H16_B2076 (DUF3300 domain-containing protein) in Cupriavidus necator

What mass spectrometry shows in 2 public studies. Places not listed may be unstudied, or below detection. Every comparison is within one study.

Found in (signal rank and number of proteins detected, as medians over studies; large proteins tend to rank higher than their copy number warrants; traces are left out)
- cultured cells  rank 1400 of 4100 (1 study)

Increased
- 5% CO2 vs 0.05% CO2 — Cupriavidus necator H16 strain 2071 autotrophic cultures — 3.9-fold (n=3)

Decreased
- dilution rate 0.25 per h vs 0.05 per h, both formate-limited — Cupriavidus necator H16 cells from substrate-limited chemostats — 9.8-fold (n=4)